# N-Oleoyl glycine

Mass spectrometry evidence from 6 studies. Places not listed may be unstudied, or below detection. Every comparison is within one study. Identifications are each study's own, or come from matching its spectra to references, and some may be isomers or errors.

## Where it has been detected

feces (Homo sapiens)	2 studies
blood serum (Mus musculus)	1 study
cultured cells (Trypanosoma brucei brucei)	1 study
feces (microbial community with Homo sapiens)	1 study

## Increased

MMV689028 (0.5 µM, 5 h) vs DMSO, in cultured bloodstream-form Trypanosoma brucei brucei strain 427 cells: 4.6x (n=4)
exclusive enteral nutrition diet vs omnivore diet, in stool of healthy adult volunteers: 1.6x (n=10)
age 24 months vs birth, in feces of infants and young children: 4.9x (n=40)
grain-based chow vs low-fiber purified diet, both with anti-PD-1, in feces of female C57BL/6J mice bearing subcutaneous tumors: 4.5x (n=6)